**G domain-containing protein (NCU09174), Neurospora crassa**

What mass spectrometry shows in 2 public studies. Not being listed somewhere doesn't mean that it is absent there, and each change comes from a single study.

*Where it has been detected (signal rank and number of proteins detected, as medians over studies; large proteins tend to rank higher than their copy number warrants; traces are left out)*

• cultured cells [#590 of 3600 (1 study)]
• conidia [#1100 of 3600 (1 study)]
• mycelium [#1600 of 3600 (1 study)]